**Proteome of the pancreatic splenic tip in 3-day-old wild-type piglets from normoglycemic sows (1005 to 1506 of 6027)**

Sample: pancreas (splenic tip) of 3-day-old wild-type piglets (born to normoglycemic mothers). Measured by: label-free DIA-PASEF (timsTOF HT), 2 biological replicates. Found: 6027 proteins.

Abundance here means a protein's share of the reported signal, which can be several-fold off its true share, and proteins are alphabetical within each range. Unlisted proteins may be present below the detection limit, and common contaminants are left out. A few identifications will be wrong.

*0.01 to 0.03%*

| gene name | name |
| --- | --- |
| A0A286ZRF3 | Serpin B6 |
| A0A287ARG2 | UBC core domain-containing protein |
| A0A5G2R6H9 | Myosin-10 |
| A0A8W4FHP1 | CD99 antigen |
| A0A8W4FPY6 | AHNAK nucleoprotein |
| A1BG | Alpha-1-B glycoprotein |
| A2M | Alpha-2-macroglobulin |
| AACS | Acetoacetyl-CoA synthetase |
| AAMDC | Adipogenesis associated Mth938 domain containing |
| AARS2 | Alanine--tRNA ligase |
| AARSD1 | Alanyl-tRNA editing protein Aarsd1 |
| ABCE1 | ATP binding cassette subfamily E member 1 |
| ABCF1 | ATP-binding cassette sub-family F member 1 |
| ACADM | Medium-chain specific acyl-CoA dehydrogenase, mitochondrial |
| ACO1 | Cytoplasmic aconitate hydratase |
| ACOT13 | Acyl-CoA thioesterase 13 |
| ACP1 | Low molecular weight phosphotyrosine protein phosphatase |
| ACSF2 | Medium-chain acyl-CoA ligase ACSF2, mitochondrial |
| ACSS3 | Acyl-CoA synthetase short-chain family member 3, mitochondrial |
| ACTL6A | Actin like 6A |
| ACTR1B | Actin related protein 1B |
| ADD1 | Adducin 1 |
| ADK | Adenosine kinase |
| ADPRS | ADP-ribosylserine hydrolase |
| ADRM1 | ADRM1 26S proteasome ubiquitin receptor |
| AGMAT | Agmatinase |
| AGPAT5 | 1-acylglycerol-3-phosphate O-acyltransferase 5 |
| AHSA1 | Activator of HSP90 ATPase activity 1 |
| AIMP1 | Aminoacyl tRNA synthetase complex interacting multifunctional protein 1 |
| ALDH16A1 | Aldehyde dehydrogenase 16 family member A1 |
| ALDH3A2 | Aldehyde dehydrogenase family 3 member A2 |
| ALDH5A1 | Succinate-semialdehyde dehydrogenase, mitochondrial |
| ALG12 | Mannosyltransferase |
| ANXA1 | Annexin |
| ANXA11 | Annexin |
| AP1M2 | AP-1 complex subunit mu-2 |
| AP1S1 | AP complex subunit sigma |
| AP3B1 | AP-3 complex subunit beta |
| AP3D1 | Adaptor related protein complex 3 subunit delta 1 |
| API5 | Apoptosis inhibitor 5 |
| APIP | Methylthioribulose-1-phosphate dehydratase |
| APOA2 | Apolipoprotein A-II |
| APRT | adenine phosphoribosyltransferase |
| ARFIP1 | ADP ribosylation factor interacting protein 1 |
| ARHGAP1 | Rho GTPase activating protein 1 |
| ARMCX3 | Armadillo repeat containing X-linked 3 |
| ASPN | Asporin |
| ATL3 | Atlastin GTPase 3 |
| ATP6V0D1 | V-type proton ATPase subunit |
| ATP6V1H | V-type proton ATPase subunit H |
| AUP1 | Lipid droplet-regulating VLDL assembly factor AUP1 |
| AVEN | Apoptosis and caspase activation inhibitor |
| BAG6 | Large proline-rich protein BAG6 |
| BCAT2 | Branched-chain-amino-acid aminotransferase, mitochondrial |
| BCKDHA | 2-oxoisovalerate dehydrogenase subunit alpha |
| BCKDHB | 3-methyl-2-oxobutanoate dehydrogenase (2-methylpropanoyl-transferring) |
| BCL7A | B-cell CLL/lymphoma 7 protein family member A |
| BLMH | Bleomycin hydrolase |
| BOLA2B | BolA-like protein 2 |
| BPNT1 | 3'(2'),5'-bisphosphate nucleotidase 1 |
| BZW1 | Basic leucine zipper and W2 domains 1 |
| BZW2 | eIF5-mimic protein 1 |
| C9H11orf54 | Chromosome 9 C11orf54 homolog |
| CACYBP | Calcyclin-binding protein |
| CAD | Carbamoyl-phosphate synthetase 2, aspartate transcarbamylase, and dihydroorotase |
| CALD1 | Caldesmon 1 |
| CAMK2D | Calcium/calmodulin-dependent protein kinase type II subunit delta |
| CAPZA2 | F-actin-capping protein subunit alpha-2 |
| CARS1 | Cysteine--tRNA ligase, cytoplasmic |
| CASK | Calcium/calmodulin dependent serine protein kinase |
| CAVIN2 | Caveolae associated protein 2 |
| CBX1 | Chromobox 1 |
| CBX5 | Chromobox 5 |
| CCAR2 | Cell cycle and apoptosis regulator 2 |
| CCDC47 | PAT complex subunit CCDC47 |
| CD2AP | CD2-associated protein |
| CD47 | Leukocyte surface antigen CD47 |
| CDC25C | Cell division cycle 25C |
| CDH1 | Cadherin-1 |
| CDIPT | CDP-diacylglycerol--inositol 3-phosphatidyltransferase |
| CDK5RAP3 | CDK5 regulatory subunit associated protein 3 |
| CEP192 | Centrosomal protein 192 |
| CHCHD2 | Coiled-coil-helix-coiled-coil-helix domain containing 2 |
| CHCHD3 | Coiled-coil-helix-coiled-coil-helix domain containing 3 |
| CHMP3 | Charged multivesicular body protein 3 |
| CLTB | Clathrin light chain |
| CLU | Clusterin |
| CMAS | N-acylneuraminate cytidylyltransferase |
| CNN3 | Calponin |
| COG2 | Conserved oligomeric Golgi complex subunit 2 |
| COQ9 | Ubiquinone biosynthesis protein |
| CORO1C | Coronin |
| COX6A1 | Cytochrome c oxidase subunit |
| COX7A1 | Cytochrome c oxidase subunit 7A1, mitochondrial |
| CPE | Carboxypeptidase E |
| CRAT | Carnitine O-acetyltransferase |
| CRK | Adapter molecule crk |
| CRKL | CRK like proto-onco, adaptor protein |
| CTTN | Cortactin |
| CYB5R3 | NADH-cytochrome b5 reductase 3 |
| CYP20A1 | Cytochrome P450 family 20 subfamily A member 1 |
| DAZAP1 | DAZ associated protein 1 |
| DCTN1 | Dynactin subunit 1 |
| DDAH2 | Dimethylarginine dimethylaminohydrolase 2 |
| DDB1 | DNA damage-binding protein 1 |
| DDT | D-dopachrome decarboxylase |
| DDX19A | RNA helicase |
| DDX21 | RNA helicase |
| DEK | DEK proto-onco |
| DKC1 | H/ACA ribonucleoprotein complex subunit DKC1 |
| DNAJA1 | DnaJ homolog subfamily A member 1 |
| DNM2 | dynamin GTPase |
| DPYD | Dihydropyrimidine dehydrogenase [NADP(+)] |
| DPYSL3 | Dihydropyrimidinase like 3 |
| DRG2 | Developmentally regulated GTP binding protein 2 |
| DSG2 | Desmoglein 2 |
| DSP | Desmoplakin |
| DTYMK | dTMP kinase |
| ECI1 | Enoyl-CoA delta isomerase 1 |
| EFTUD2 | 116 kDa U5 small nuclear ribonucleoprotein component |
| EHD4 | EH domain containing 4 |
| EHHADH | Peroxisomal bifunctional enzyme |
| EIF2A | Eukaryotic translation initiation factor 2A |
| EIF2S2 | Eukaryotic translation initiation factor 2 subunit 2 |
| EIF3D | Eukaryotic translation initiation factor 3 subunit D |
| EIF4E | Eukaryotic translation initiation factor 4E |
| EMD | Emerin |
| EML2 | EMAP like 2 |
| ENOSF1 | L-fuconate dehydratase |
| EPB41L1 | Erythrocyte membrane protein band 4.1 like 1 |
| ERH | Enhancer of rudimentary homolog |
| ESRP2 | Epithelial splicing regulatory protein 2 |
| EWSR1 | EWS RNA binding protein 1 |
| F1SSA6 | Myosin motor domain-containing protein |
| FAM3C | Protein FAM3C |
| FAM98B | Family with sequence similarity 98 member B |
| FARSA | phenylalanine--tRNA ligase |
| FBLN5 | Fibulin-5 |
| FECH | Ferrochelatase |
| FEN1 | Flap endonuclease 1 |
| FKBP1A | peptidylprolyl isomerase |
| FKBP3 | peptidylprolyl isomerase |
| FKBP5 | peptidylprolyl isomerase |
| FN1 | Fibronectin |
| FNDC3A | Fibronectin type III domain containing 3A |
| FSCN1 | Fascin |
| FUS | FUS RNA binding protein |
| FXR1 | FMR1 autosomal homolog 1 |
| G6PD | Glucose-6-phosphate 1-dehydrogenase |
| GALE | UDP-glucose 4-epimerase |
| GALK1 | galactokinase |
| GART | Trifunctional purine biosynthetic protein adenosine-3 |
| GAS2 | Growth arrest specific 2 |
| GATAD2A | GATA zinc finger domain containing 2A |
| GCA | Grancalcin |
| GMPPA | Mannose-1-phosphate guanylyltransferase regulatory subunit alpha |
| GMPR2 | GMP reductase |
| GMPS | GMP synthase (glutamine-hydrolyzing) |
| GNAS | Guanine nucleotide-binding protein G(s) subunit alpha |
| GNB2 | G protein subunit beta 2 |
| GNG5 | Guanine nucleotide-binding protein subunit gamma |
| GPS1 | G protein pathway suppressor 1 |
| GPT2 | alanine transaminase |
| GPX7 | Glutathione peroxidase |
| GRAMD4 | GRAM domain containing 4 |
| GSPT1 | Eukaryotic peptide chain release factor GTP-binding subunit ERF3A isoform 1 |
| GTF2I | Ral transcription factor IIi |
| H1-0 | Histone H1.0 |
| H2AZ2 | Histone H2A |
| H2BC12 | Histone H2B |
| HGS | Hepatocyte growth factor-regulated tyrosine kinase substrate |
| HIBCH | 3-hydroxyisobutyryl-CoA hydrolase |
| HM13 | Histocompatibility minor 13 |
| HMGB3 | High mobility group box 3 |
| HMGN5 | High mobility group nucleosome-binding domain-containing protein 5 |
| HNRNPUL2 | Heteroous nuclear ribonucleoprotein U like 2 |
| HRG | Histidine-rich glycoprotein |
| HS2ST1 | Heparan sulfate 2-O-sulfotransferase 1 |
| HSPB6 | Heat shock protein family B (small) member 6 |
| HSPH1 | Heat shock protein 105 kDa |
| HYI | Putative hydroxypyruvate isomerase |
| IARS2 | isoleucine--tRNA ligase |
| IDH3G | Isocitrate dehydrogenase |
| IDI1 | isopentenyl-diphosphate Delta-isomerase |
| IGF2BP2 | Insulin like growth factor 2 mRNA binding protein 2 |
| ILK | Integrin-linked protein kinase |
| IPO4 | Importin 4 |
| IPO7 | Importin 7 |
| IQGAP2 | IQ motif containing GTPase activating protein 2 |
| IST1 | IST1 homolog |
| ITGA5 | Integrin subunit alpha 5 |
| ITGA6 | Integrin subunit alpha 6 |
| Jup | Junction plakoglobin |
| KBTBD11 | Kelch repeat and BTB domain containing 11 |
| KDM2A | Lysine demethylase 2A |
| KLK1 | Kallikrein 1 |
| KPNA6 | Importin subunit alpha |
| KRAS | small monomeric GTPase |
| KTN1 | Kinectin 1 |
| LAMB1 | Laminin subunit beta 1 |
| LAMC1 | Laminin subunit gamma 1 |
| LARP1 | La ribonucleoprotein 1, translational regulator |
| LARP4 | La ribonucleoprotein 4 |
| LARS1 | leucine--tRNA ligase |
| LGALS9 | Galectin |
| LIN7C | Protein lin-7 homolog |
| LMF2 | Lipase maturation factor |
| LOC106504545 | Serpin domain-containing protein |
| LOC110255172 | Bile acid-CoA:amino acid N-acyltransferase |
| LOC110261685 | Chromobox protein homolog 3 |
| LONP1 | Lon protease homolog, mitochondrial |
| LPP | LIM domain containing preferred translocation partner in lipoma |
| LRPPRC | Leucine rich pentatricopeptide repeat containing |
| LSM2 | U6 snRNA-associated Sm-like protein LSm2 |
| LSS | Terpene cyclase/mutase family member |
| LYPLA2 | palmitoyl-protein hydrolase |
| MAP2K2 | Dual specificity mitogen-activated protein kinase kinase 2 |
| MAP2K3 | mitogen-activated protein kinase kinase |
| MAPK1 | Mitogen-activated protein kinase |
| MAPK3 | Mitogen-activated protein kinase |
| MAT2B | Methionine adenosyltransferase 2 subunit beta |
| MBP | Myelin basic protein |
| MEA1 | Male-enhanced antigen 1 |
| METAP1 | Methionine aminopeptidase |
| METAP2 | Methionine aminopeptidase 2 |
| MIA3 | MIA SH3 domain ER export factor 3 |
| MPC2 | Mitochondrial pyruvate carrier |
| MPI | Mannose-6-phosphate isomerase |
| MPP1 | 55 kDa erythrocyte membrane protein |
| MRPL12 | Mitochondrial ribosomal protein L12 |
| MRPS5 | Small ribosomal subunit protein uS5m |
| MSH2 | DNA mismatch repair protein |
| MTAP | S-methyl-5'-thioadenosine phosphorylase |
| MTARC2 | Mitochondrial amidoxime reducing component 2 |
| MTCH2 | Mitochondrial carrier 2 |
| MTHFD2 | methenyltetrahydrofolate cyclohydrolase |
| MTPN | Myotrophin |
| MVD | Diphosphomevalonate decarboxylase |
| MYL12A | Myosin light chain 12A |
| MYL9 | Myosin regulatory light polypeptide 9 |
| MYO1B | Myosin IB |
| MYO1C | Myosin IC |
| NAPRT1 | Nicotinate phosphoribosyltransferase |
| NCLN | Nicalin |
| NDUFA10 | NADH dehydrogenase [ubiquinone] 1 alpha subcomplex subunit 10, mitochondrial |
| NDUFA13 | NADH dehydrogenase [ubiquinone] 1 alpha subcomplex subunit 13 |
| NDUFA6 | NADH dehydrogenase [ubiquinone] 1 alpha subcomplex subunit 6 |
| NDUFB9 | NADH dehydrogenase [ubiquinone] 1 beta subcomplex subunit 9 |
| NDUFC2 | NADH dehydrogenase [ubiquinone] 1 subunit C2 |
| NDUFS2 | NADH dehydrogenase [ubiquinone] iron-sulfur protein 2, mitochondrial |
| NDUFS6 | NADH dehydrogenase [ubiquinone] iron-sulfur protein 6, mitochondrial |
| NDUFS8 | NADH dehydrogenase [ubiquinone] iron-sulfur protein 8, mitochondrial |
| NDUFV3 | NADH:ubiquinone oxidoreductase subunit V3 |
| NECAP1 | Adaptin ear-binding coat-associated protein 1 |
| NIBAN2 | Niban apoptosis regulator 2 |
| NID1 | Nidogen 1 |
| NIPSNAP2 | Nipsnap homolog 2 |
| NIPSNAP3A | Nipsnap homolog 3A |
| NMD3 | 60S ribosomal export protein NMD3 |
| NME3 | Nucleoside diphosphate kinase |
| NMT1 | Glycylpeptide N-tetradecanoyltransferase |
| NOLC1 | Nucleolar and coiled-body phosphoprotein 1 |
| NOP10 | Nucleolar protein 10 |
| NOP2 | NOP2 nucleolar protein |
| NRBP1 | Nuclear receptor binding protein 1 |
| NSDHL | NAD(P) dependent steroid dehydrogenase-like |
| NSFL1C | NSFL1 cofactor p47 |
| NSUN2 | tRNA (cytosine(34)-C(5))-methyltransferase |
| NUP93 | Nuclear pore complex protein Nup93 |
| ODR4 | Protein odr-4 homolog |
| OSGEP | N(6)-L-threonylcarbamoyladenine synthase |
| OSTF1 | Osteoclast-stimulating factor 1 |
| P02554 | Tubulin beta chain |
| PAAF1 | Proteasomal ATPase associated factor 1 |
| PABPN1 | Poly(A)-binding protein nuclear 1 |
| PACSIN2 | Protein kinase C and casein kinase substrate in neurons 2 |
| PAFAH1B1 | Platelet-activating factor acetylhydrolase IB subunit alpha |
| PAICS | PurE domain-containing protein |
| PAPSS1 | 3'-phosphoadenosine 5'-phosphosulfate synthase 1 |
| PBDC1 | Polysaccharide biosynthesis domain containing 1 |
| PCBD1 | Pterin-4-alpha-carbinolamine dehydratase |
| PCK2 | phosphoenolpyruvate carboxykinase (GTP) |
| PCSK1 | Neuroendocrine convertase 1 |
| PCYT2 | ethanolamine-phosphate cytidylyltransferase |
| PDAP1 | PDGFA associated protein 1 |
| PDCD6 | Programmed cell death 6 |
| PDLIM5 | PDZ and LIM domain 5 |
| PDXK | Pyridoxal kinase |
| PEF1 | Peflin |
| PEPD | Xaa-Pro dipeptidase |
| PFDN2 | Prefoldin subunit 2 |
| PFN2 | Profilin |
| PITPNB | Phosphatidylinositol transfer protein beta isoform |
| PKP2 | Plakophilin 2 |
| PLD3 | 5'-3' exonuclease PLD3 |
| PMM2 | Phosphomannomutase |
| PNLIP | Triacylglycerol lipase |
| PPA2 | inorganic diphosphatase |
| PPID | peptidylprolyl isomerase |
| PPIH | Peptidyl-prolyl cis-trans isomerase |
| PPIL1 | Peptidyl-prolyl cis-trans isomerase |
| PPME1 | Protein phosphatase methylesterase 1 |
| PPP2CA | Serine/threonine-protein phosphatase 2A catalytic subunit alpha isoform |
| PPP3CA | Serine/threonine-protein phosphatase |
| PPP6C | Serine/threonine-protein phosphatase |
| PREPL | Prolyl endopeptidase |
| PRKAR2A | cAMP-dependent protein kinase type II-alpha regulatory subunit |
| PRMT5 | Protein arginine N-methyltransferase 5 |
| PRPF31 | U4/U6 small nuclear ribonucleoprotein Prp31 |
| PRPF40A | Pre-mRNA processing factor 40 homolog A |
| PRXL2A | Peroxiredoxin-like 2A |
| PSMC4 | 26S proteasome regulatory subunit 6B |
| PSMD13 | 26S proteasome non-ATPase regulatory subunit 13 |
| PSMD3 | 26S proteasome non-ATPase regulatory subunit 3 |
| PSMD5 | 26S proteasome non-ATPase regulatory subunit 5 |
| PSMD8 | 26S proteasome non-ATPase regulatory subunit 8 |
| PSPC1 | Paraspeckle component 1 |
| PTER | Phosphotriesterase-related protein |
| PTGR3 | Prostaglandin reductase 3 |
| PTPRF | Receptor-type tyrosine-protein phosphatase F |
| PTS | 6-pyruvoyl tetrahydrobiopterin synthase |
| PUF60 | Poly(U)-binding-splicing factor PUF60 |
| PYGL | Alpha-1,4 glucan phosphorylase |
| QARS1 | glutamine--tRNA ligase |
| QSOX2 | Sulfhydryl oxidase |
| QTRT1 | Queuine tRNA-ribosyltransferase catalytic subunit 1 |
| RAB27A | Ras-related protein Rab-27A |
| RAB27B | small monomeric GTPase |
| RAB5C | small monomeric GTPase |
| RANBP3 | RAN binding protein 3 |
| RBKS | Ribokinase |
| RBM3 | RNA binding motif protein 3 |
| RBM4 | RNA binding motif protein 4 |
| RBM47 | RNA-binding protein 47 |
| RBM7 | RNA binding motif protein 7 |
| RDX | Radixin |
| RFC2 | Replication factor C subunit 2 |
| RIC8A | Synembryn |
| RNASE1 | Ribonuclease pancreatic |
| RO60 | Ro60, Y RNA binding protein |
| RPS26 | Small ribosomal subunit protein eS26 |
| RSL1D1 | Ribosomal L1 domain containing 1 |
| RSU1 | Ras suppressor protein 1 |
| RTN3 | Reticulon |
| RTN4 | Reticulon |
| SAE1 | SUMO-activating enzyme subunit 1 |
| SAMM50 | SAMM50 sorting and assembly machinery component |
| SCAMP1 | Secretory carrier-associated membrane protein 1 |
| SCAMP2 | Secretory carrier-associated membrane protein |
| SCCPDH | Saccharopine dehydrogenase-like oxidoreductase |
| SCG2 | Secretogranin-2 |
| SCGN | Secretagogin |
| SEC23IP | SEC23 interacting protein |
| SEC62 | Translocation protein SEC62 |
| SEC63 | SEC63 homolog, protein translocation regulator |
| SEL1L | SEL1L adaptor subunit of ERAD E3 ubiquitin ligase |
| SERINC5 | Serine incorporator 5 |
| SF1 | Splicing factor 1 |
| SF3B2 | Splicing factor 3B subunit 2 |
| SFXN1 | Sideroflexin-1 |
| SFXN2 | Sidoreflexin |
| SFXN3 | Sidoreflexin |
| SLC16A10 | Solute carrier family 16 member 10 |
| SLC1A5 | Amino acid transporter |
| SMU1 | WD40 repeat-containing protein SMU1 |
| SNAPIN | SNARE-associated protein Snapin |
| SNF8 | Vacuolar-sorting protein SNF8 |
| SNRPG | Small nuclear ribonucleoprotein G |
| SNRPN | Small nuclear ribonucleoprotein-associated protein |
| SNX1 | Sorting nexin-1 |
| SNX2 | Sorting nexin-2 |
| SNX5 | Sorting nexin |
| SNX6 | Sorting nexin |
| SPCS3 | Signal peptidase complex subunit 3 |
| SRP54 | Signal recognition particle 54 kDa protein |
| SRP72 | Signal recognition particle subunit SRP72 |
| SRRT | Arsenite-resistance protein 2 |
| SRSF10 | Serine and arginine rich splicing factor 10 |
| SRSF2 | Serine/arginine-rich splicing factor 2 |
| SSB | Lupus La protein |
| SSRP1 | FACT complex subunit SSRP1 |
| STRAP | Serine-threonine kinase receptor-associated protein |
| SUB1 | Activated RNA polymerase II transcriptional coactivator p15 |
| SUCLA2 | Succinate--CoA ligase |
| SUGT1 | SGT1 homolog, MIS12 kinetochore complex assembly cochaperone |
| SUMO1 | Small ubiquitin-related modifier 1 |
| TACSTD1 | Epithelial cell adhesion molecule |
| TARDBP | TAR DNA-binding protein 43 |
| TBCB | Cytoskeleton-associated protein 1 |
| TCEA1 | Transcription elongation factor |
| TECR | very-long-chain enoyl-CoA reductase |
| TFAM | Transcription factor A, mitochondrial |
| THY1 | Thy-1 membrane glycoprotein |
| TIMM13 | Mitochondrial import inner membrane translocase subunit |
| TIMM8A | Mitochondrial import inner membrane translocase subunit |
| TKFC | Triokinase/FMN cyclase |
| TKTL1 | transketolase |
| TM9SF1 | Transmembrane 9 superfamily member |
| TM9SF4 | Transmembrane 9 superfamily member |
| TMA7 | Translation machinery associated 7 homolog |
| TMED2 | Transmembrane p24 trafficking protein 2 |
| TMSB4 | Thymosin beta-4 |
| TMX1 | Thioredoxin-related transmembrane protein 1 |
| TNPO1 | Transportin 1 |
| TOMM70 | Mitochondrial import receptor subunit TOM70 |
| TPM1 | Tropomyosin alpha-1 chain |
| TPRKB | TP53RK binding protein |
| TRAPPC8 | Trafficking protein particle complex 8 |
| TSTD1 | Thiosulfate sulfurtransferase like domain containing 1 |
| TTLL3 | Actin related protein 2/3 complex subunit 4 |
| TUBA1A | Tubulin alpha-1A chain |
| TWF1 | Twinfilin-1 |
| TXNL1 | Thioredoxin like 1 |
| UBE2I | SUMO-conjugating enzyme UBC9 |
| UCHL5 | Ubiquitin carboxyl-terminal hydrolase isozyme L5 |
| UFD1 | Ubiquitin recognition factor in ER associated degradation 1 |
| UGT2B31 | UDP-glucuronosyltransferase |
| UMPS | Uridine 5'-monophosphate synthase |
| UQCRB | Cytochrome b-c1 complex subunit 7 |
| UTRN | Utrophin |
| VBP1 | VHL binding protein 1 |
| VPS25 | Vacuolar protein-sorting-associated protein 25 |
| VPS26A | VPS26, retromer complex component A |
| VPS36 | Vacuolar protein-sorting-associated protein 36 |
| VTN | Vitronectin |
| XPO1 | Exportin 1 |
| YIPF5 | Yip1 domain family member 5 |
| ZC3H14 | Zinc finger CCCH domain-containing protein 14 |
| ZC3HAV1 | Zinc finger CCCH-type antiviral protein 1 isoform 1 |

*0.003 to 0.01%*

| gene name | description |
| --- | --- |
| ACBD3 | Acyl-CoA binding domain containing 3 |
| AP1G1 | AP-1 complex subunit gamma |
| APOO | MICOS complex subunit |
| ARRB1 | Beta-arrestin-1 |
| CAV1 | Caveolin-1 |
| CHMP4B | Charged multivesicular body protein 4B |
| CHMP5 | Charged multivesicular body protein 5 |
| CKB | Creatine kinase B-type |
| CLPP | ATP-dependent Clp protease proteolytic subunit |
| COPS4 | COP9 signalosome complex subunit 4 |
| COPS6 | COP9 signalosome complex subunit 6 |
| CPSF7 | Cleavage and polyadenylation specific factor 7 |
| CTBP2 | C-terminal binding protein 2 |
| CYP2J34 | Cytochrome P450 family 2 subfamily J member 34 |
| DDX46 | RNA helicase |
| DHRS1 | Dehydrogenase/reductase 1 |
| DHRS7B | Dehydrogenase/reductase SDR family member 7B |
| EFEMP2 | EGF containing fibulin extracellular matrix protein 2 |
| EIF2B2 | Translation initiation factor eIF2B subunit beta |
| EIF2B3 | Translation initiation factor eIF2B subunit gamma |
| EIF4G2 | Eukaryotic translation initiation factor 4 gamma 2 |
| FAM98A | Family with sequence similarity 98 member A |
| FDXR | NADPH:adrenodoxin oxidoreductase, mitochondrial |
| G3BP2 | G3BP stress granule assembly factor 2 |
| GNA11 | Guanine nucleotide-binding protein subunit alpha-11 |
| GNAI3 | Guanine nucleotide-binding protein G(i) subunit alpha-3 |
| GNAQ | Guanine nucleotide-binding protein G(q) subunit alpha |
| GPX1 | Glutathione peroxidase |
| GRIPAP1 | GRIP1 associated protein 1 |
| HSD17B13 | Hydroxysteroid 17-beta dehydrogenase 13 |
| HSD17B2 | Estradiol 17-beta-dehydrogenase 2 |
| HUWE1 | HECT-type E3 ubiquitin transferase |
| ISOC1 | Isochorismatase domain-containing protein 1 |
| LETM1 | Mitochondrial proton/calcium exchanger protein |
| LNPEP | Leucyl and cystinyl aminopeptidase |
| LOC100624788 | UDP-glycosyltransferases domain-containing protein |
| MIF4GD | MIF4G domain containing |
| MYEF2 | Myelin expression factor 2 |
| MYG1 | MYG1 exonuclease |
| MYL3 | Myosin light chain 3 |
| NASP | Nuclear autoantigenic sperm protein |
| NOL4L | Nucleolar protein 4 like |
| NSF | Vesicle-fusing ATPase |
| NUDT21 | Cleavage and polyadenylation specificity factor subunit 5 |
| OGDH | 2-oxoglutarate dehydrogenase complex component E1 |
| PCCB | Propionyl-CoA carboxylase beta chain, mitochondrial |
| PDCD10 | Programmed cell death 10 |
| PTPA | Serine/threonine-protein phosphatase 2A activator |
| PYM1 | PYM homolog 1, exon junction complex associated factor |
| PZP | Pregnancy zone protein |
| S100A10 | Protein S100-A10 |
| SEC16A | Protein transport protein sec16 |
| SEPTIN9 | Septin 9 |
| SERPINF2 | Serpin family F member 2 |
| SF3A1 | Splicing factor 3a subunit 1 |
| SF3A3 | Splicing factor 3a subunit 3 |
| SNRNP200 | U5 small nuclear ribonucleoprotein 200 kDa helicase |
| SRSF9 | Serine and arginine rich splicing factor 9 |
| STX5 | Syntaxin 5 |
| THNSL1 | Threonine synthase-like 1 |
| THYN1 | Thymocyte nuclear protein 1 |
| TJP1 | Tight junction protein 1 |
| TMEM33 | Transmembrane protein 33 |
| TOMM40 | Mitochondrial import receptor subunit TOM40 homolog |
| TPK1 | Thiamine pyrophosphokinase |
| UBA3 | NEDD8-activating enzyme E1 catalytic subunit |
| UBE2G2 | E2 ubiquitin-conjugating enzyme |
| UNC45A | Unc-45 myosin chaperone A |
| UPF1 | UPF1 RNA helicase and ATPase |
| VKORC1L1 | vitamin-K-epoxide reductase (warfarin-sensitive) |
| WDR77 | Methylosome protein WDR77 |
| XIAP | E3 ubiquitin-protein ligase XIAP |
| XRCC5 | X-ray repair cross complementing 5 |